## Hydrocortisone versus vehicle in human H1944 lung adenocarcinoma cells: phosphorylation sites

Human H1944 lung adenocarcinoma cells were deprived of steroid hormones and then treated for 48 hours with 2.75 µM hydrocortisone or vehicle. Hydrocortisone activates the glucocorticoid receptor. Phosphopeptides were enriched on iron affinity beads and measured label-free. The study reports that glucocorticoids push these cells into a reversible non-dividing state.

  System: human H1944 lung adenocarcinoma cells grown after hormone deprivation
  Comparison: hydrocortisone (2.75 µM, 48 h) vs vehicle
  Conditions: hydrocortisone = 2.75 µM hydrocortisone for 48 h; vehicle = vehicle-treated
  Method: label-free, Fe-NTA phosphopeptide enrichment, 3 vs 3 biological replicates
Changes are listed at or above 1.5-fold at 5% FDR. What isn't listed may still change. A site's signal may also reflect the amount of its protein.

Of 5079 phosphorylation sites tested, 61 were higher and 38 lower in “hydrocortisone” than in “vehicle”.

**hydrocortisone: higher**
  AHNAK S5752, Neuroblast differentiation-associated protein AHNAK [Q09666] [11x, q=0.04]
  PLEKHA7 S867, Pleckstrin homology domain-containing family A member 7 [Q6IQ23] [9.8x, q=0.02]
  CAVIN2 S288, Caveolae-associated protein 2 [O95810] [9.6x, q=0.02]
  CAVIN2 S293, Caveolae-associated protein 2 [O95810] [9x, q=0.02]
  RALY S295, RNA-binding protein Raly [Q9UKM9] [8.9x, q=0.04]
  AKAP8 S339, A-kinase anchor protein 8 [O43823] [7.5x, q=0.03]
  CLASP1 S1196, CLIP-associating protein 1 [Q7Z460] [7x, q=0.02]
  FKBP5 S13, Peptidyl-prolyl cis-trans isomerase FKBP5 [Q13451] [7x, q=0.02]
  NDRG1 T366, Protein NDRG1 [Q92597] [6.8x, q=0.04]
  AHNAK S5841, Neuroblast differentiation-associated protein AHNAK [Q09666] [6.3x, q=0.02]
  SARG S532, Specifically androgen-regulated gene protein [Q9BW04] [6.1x, q=0.02]
  PKP2 S329, Plakophilin-2 [Q99959] [5.5x, q=0.03]
  AHNAK S5448, Neuroblast differentiation-associated protein AHNAK [Q09666] [5.3x, q=0.03]
  PKP2 S251, Plakophilin-2 [Q99959] [5.2x, q=0.03]
  PLEKHA6 S1017, Pleckstrin homology domain-containing family A member 6 [Q9Y2H5] [5x, q=0.03]
  AHNAK S216, Neuroblast differentiation-associated protein AHNAK [Q09666] [5x, q=0.04]
  AHNAK S5077, Neuroblast differentiation-associated protein AHNAK [Q09666] [4.5x, q=0.05]
  ERRFI1 S251, ERBB receptor feedback inhibitor 1 [Q9UJM3] [4.5x, q=0.04]
  SHROOM3 S910, Protein Shroom3 [Q8TF72] [4.4x, q=0.02]
  AHNAK S5731, Neuroblast differentiation-associated protein AHNAK [Q09666] [4.4x, q=0.04]
  HPS5 S461, BLOC-2 complex member HPS5 [Q9UPZ3] [4.3x, q=0.04]
  NRBP2 S22, Nuclear receptor-binding protein 2 [Q9NSY0] [4x, q=0.05]
  SLC26A2 S12, Sulfate transporter [P50443] [3.9x, q=0.02]
  FCHO2 S394, F-BAR domain only protein 2 [Q0JRZ9] [3.9x, q=0.04]
  AHNAK S5830, Neuroblast differentiation-associated protein AHNAK [Q09666] [3.9x, q=0.04]
  LMO7 S960, LIM domain only protein 7 [Q8WWI1] [3.8x, q=0.04]
  PKP2 S151, Plakophilin-2 [Q99959] [3.8x, q=0.04]
  AHNAK S570, Neuroblast differentiation-associated protein AHNAK [Q09666] [3.7x, q=0.04]
  SLC26A2 S16, Sulfate transporter [P50443] [3.6x, q=0.02]
  CAVIN2 S204, Caveolae-associated protein 2 [O95810] [3.6x, q=0.04]
  CAVIN2 S203, Caveolae-associated protein 2 [O95810] [3.6x, q=0.04]
  ARFGEF1 S1566, Brefeldin A-inhibited guanine nucleotide-exchange protein 1 [Q9Y6D6] [3.5x, q=0.03]
  EIF4EBP2 T46, Eukaryotic translation initiation factor 4E-binding protein 2 [Q13542] [3.5x, q=0.05]
  PDHA1 S300, Pyruvate dehydrogenase E1 component subunit alpha, somatic form, mitochondrial [P08559] [3.5x, q=0.04]
  AHNAK S511, Neuroblast differentiation-associated protein AHNAK [Q09666] [3.5x, q=0.03]
  ABLIM3 S388, Actin-binding LIM protein 3 [O94929] [3.5x, q=0.04]
  MICALL1 S486, MICAL-like protein 1 [Q8N3F8] [3.4x, q=0.04]
  AHNAK S5762, Neuroblast differentiation-associated protein AHNAK [Q09666] [3.4x, q=0.04]
  FNBP1L S505, Formin-binding protein 1-like [Q5T0N5] [3.4x, q=0.04]
  TNS1 S1401, Tensin-1 [Q9HBL0] [3.3x, q=0.04]
  PRRC2A S1085, Protein PRRC2A [P48634] [3.2x, q=0.03]
  LMO7 S706, LIM domain only protein 7 [Q8WWI1] [3.1x, q=0.04]
  CAV2 S20, Caveolin-2 [P51636] [3x, q=0.04]
  CAV2 S23, Caveolin-2 [P51636] [2.9x, q=0.04]
  PRPF38B S5, Pre-mRNA-splicing factor 38B [Q5VTL8] [2.9x, q=0.04]
  AFF1 S750, AF4/FMR2 family member 1 [P51825] [2.8x, q=0.04]
  PTK2 S722, Focal adhesion kinase 1 [Q05397] [2.7x, q=0.05]
  LMO7 S1586, LIM domain only protein 7 [Q8WWI1] [2.7x, q=0.04]
  CNKSR1 S314, Connector enhancer of kinase suppressor of ras 1 [Q969H4] [2.6x, q=0.03]
  AGFG1 S181, Arf-GAP domain and FG repeat-containing protein 1 [P52594] [2.6x, q=0.04]
  RALBP1 S463, RalA-binding protein 1 [Q15311] [2.6x, q=0.04]
  SET S7, Protein SET [Q01105] [2.6x, q=0.04]
  CEBPD S191, CCAAT/enhancer-binding protein delta [P49716] [2.6x, q=0.04]
  FCHO2 S488, F-BAR domain only protein 2 [Q0JRZ9] [2.5x, q=0.05]
  DENND4A S1240, C-myc promoter-binding protein [Q7Z401] [2.5x, q=0.05]
  LMO7 S1593, LIM domain only protein 7 [Q8WWI1] [2.4x, q=0.04]
  KSR1 S569, Kinase suppressor of Ras 1 [Q8IVT5] [2.4x, q=0.04]
  S100P S24, Protein S100-P [P25815] [2.3x, q=0.04]
  LMO7 S1510, LIM domain only protein 7 [Q8WWI1] [2.3x, q=0.04]
  ABLIM3 S373, Actin-binding LIM protein 3 [O94929] [2.3x, q=0.04]
  MCMBP S298, Mini-chromosome maintenance complex-binding protein [Q9BTE3] [2.3x, q=0.04]

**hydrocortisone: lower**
  HNRNPD S82, Heterogeneous nuclear ribonucleoprotein D0 [Q14103] [49x, q=0.02]
  SQSTM1 S361, Sequestosome-1 [Q13501] [9.6x, q=0.04]
  HELZ2 S585, 3'-5' exoribonuclease HELZ2 [Q9BYK8] [6.3x, q=0.03]
  SQSTM1 S366, Sequestosome-1 [Q13501] [5.7x, q=0.04]
  PPP6R1 S530, Serine/threonine-protein phosphatase 6 regulatory subunit 1 [Q9UPN7] [5.5x, q=0.04]
  SQSTM1 S170, Sequestosome-1 [Q13501] [5x, q=0.03]
  SQSTM1 S272, Sequestosome-1 [Q13501] [3.8x, q=0.03]
  MAP1B S25, Microtubule-associated protein 1B [P46821] [3.7x, q=0.04]
  PHC3 T609, Polyhomeotic-like protein 3 [Q8NDX5] [3.7x, q=0.03]
  MAP1B S992, Microtubule-associated protein 1B [P46821] [3.7x, q=0.02]
  STRIP1 S59, Striatin-interacting protein 1 [Q5VSL9] [3.3x, q=0.04]
  FOXK1 S223, Forkhead box protein K1 [P85037] [3.2x, q=0.04]
  SLC7A11 S26, Cystine/glutamate transporter [Q9UPY5] [3.1x, q=0.04]
  DTX3L S202, E3 ubiquitin-protein ligase DTX3L [Q8TDB6] [3x, q=0.04]
  EPS8L3 S231, Epidermal growth factor receptor kinase substrate 8-like protein 3 [Q8TE67] [3x, q=0.04]
  STAT1 S727, Signal transducer and activator of transcription 1-alpha/beta [P42224] [3x, q=0.03]
  EIF4B S445, Eukaryotic translation initiation factor 4B [P23588] [3x, q=0.05]
  NOS1AP S266, Carboxyl-terminal PDZ ligand of neuronal nitric oxide synthase protein [O75052] [2.9x, q=0.04]
  FAM114A1 S196, Protein NOXP20 [Q8IWE2] [2.9x, q=0.04]
  SRRM2 S1691, Serine/arginine repetitive matrix protein 2 [Q9UQ35] [2.9x, q=0.03]
  SLC4A4 S68, Electrogenic sodium bicarbonate cotransporter 1 [Q9Y6R1] [2.9x, q=0.04]
  MAP1B S1322, Microtubule-associated protein 1B [P46821] [2.8x, q=0.04]
  MAP1B S1782, Microtubule-associated protein 1B [P46821] [2.8x, q=0.04]
  MARCKS S101, Myristoylated alanine-rich C-kinase substrate [P29966] [2.7x, q=0.04]
  ATXN2L S496, Ataxin-2-like protein [Q8WWM7] [2.7x, q=0.05]
  MAP1B S995, Microtubule-associated protein 1B [P46821] [2.7x, q=0.04]
  EIF4G1 S1231, Eukaryotic translation initiation factor 4 gamma 1 [Q04637] [2.7x, q=0.04]
  GPAT3 S77, Glycerol-3-phosphate acyltransferase 3 [Q53EU6] [2.6x, q=0.03]
  SLC4A4 S65, Electrogenic sodium bicarbonate cotransporter 1 [Q9Y6R1] [2.6x, q=0.05]
  MPRIP S619, Myosin phosphatase Rho-interacting protein [Q6WCQ1] [2.6x, q=0.04]
  C1orf226 S223, Uncharacterized protein C1orf226 [A1L170] [2.5x, q=0.05]
  NUFIP2 S629, FMR1-interacting protein NUFIP2 [Q7Z417] [2.4x, q=0.04]
  RB1 T373, Retinoblastoma-associated protein [P06400] [2.4x, q=0.04]
  FNDC3B S208, Fibronectin type III domain-containing protein 3B [Q53EP0] [2.4x, q=0.04]
  CDK11B T751, Cyclin-dependent kinase 11B [P21127] [2.3x, q=0.04]
  MOCS2 S20, Molybdopterin synthase catalytic subunit [O96007] [2.3x, q=0.04]
  ESF1 S153, ESF1 homolog [Q9H501] [2.3x, q=0.05]
  SCAMP3 S32, Secretory carrier-associated membrane protein 3 [O14828] [2.2x, q=0.05]

Many site changes follow changes in the amount of the protein itself: AHNAK and NDRG1 sites rise and sequestosome-1 sites fall, matching the direction of those proteins in the whole proteome. A phosphosite on FKBP5, a classic glucocorticoid receptor target, also rises. Several increased sites lie on cell-junction proteins such as plakophilin-2 and PLEKHA7, and on the caveolar proteins caveolin-2 and CAVIN2.